**rplE Large ribosomal subunit protein uL5 in Mycolicibacterium smegmatis**

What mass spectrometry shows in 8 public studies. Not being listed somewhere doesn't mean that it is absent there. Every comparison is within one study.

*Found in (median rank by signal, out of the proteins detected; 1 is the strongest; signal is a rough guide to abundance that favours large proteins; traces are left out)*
- cultured cells [#75 of 2800 (7 studies, 34 to 200)]

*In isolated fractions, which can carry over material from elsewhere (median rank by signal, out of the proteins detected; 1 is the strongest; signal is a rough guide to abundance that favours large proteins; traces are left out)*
- cultured cells, ribosomes [#36 of 3100 (1 study)]
- cultured cells, soluble fraction [#260 of 1600 (1 study)]